== Drosophila melanogaster DNA repair endonuclease XPF (mei-9) ==

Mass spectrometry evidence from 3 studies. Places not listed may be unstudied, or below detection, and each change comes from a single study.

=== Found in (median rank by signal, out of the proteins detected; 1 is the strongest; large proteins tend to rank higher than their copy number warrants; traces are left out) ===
  preblastoderm embryo extract  #1300 of 2500 (1 study)
  S2R+ cells  #2000 of 4200 (1 study)

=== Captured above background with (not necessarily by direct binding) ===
  anti-FLAG pull-downs from Drosophila melanogaster ovaries; H2A.Z-FlagHA pull-down vs control pull-down: quantified only in H2A.Z bait (n=3)